## PECR (Peroxisomal trans-2-enoyl-CoA reductase), Oryctolagus cuniculus

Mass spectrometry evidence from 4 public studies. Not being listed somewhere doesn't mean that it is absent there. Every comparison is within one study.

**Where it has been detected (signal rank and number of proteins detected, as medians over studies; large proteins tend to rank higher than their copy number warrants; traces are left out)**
- liver (Oryctolagus cuniculus with Rabbit haemorrhagic disease virus) [rank 130 of 1200 (1 study)]
- liver [rank 290 of 800 (3 studies, 120 to 300)]
- heart left ventricle [rank 2200 of 4300 (1 study)]